Title: Staphylococcus aureus trkA – Potassium uptake protein

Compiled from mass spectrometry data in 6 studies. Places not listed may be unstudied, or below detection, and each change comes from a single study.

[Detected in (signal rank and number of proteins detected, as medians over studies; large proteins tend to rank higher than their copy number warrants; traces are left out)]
cultured cells — #750 of 1400 (6 studies, 460 to 930)

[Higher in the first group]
Staphylococcus aureus USA300 LAC wild-type cells grown in TSB; 500 µM 2,2-dipyridyl (6 h) vs untreated: 1.6x (n=3)
Staphylococcus aureus JE2 (MRSA) cultures grown on agar; growth on bovine serum vs growth on BHI: 1.6x (n=5)

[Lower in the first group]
cells of Staphylococcus aureus USA300 LAC grown in TSB; 16 h vs 3 h of growth: 1.6x (n=4)
secreted proteins from Staphylococcus aureus USA300 LAC cultures grown in TSB; 6 h vs 3 h of growth: 4.6x (n=4)
Staphylococcus aureus JE2 (MRSA) cultures grown on agar; growth in milk vs growth on bovine serum: 1.9x (n=5)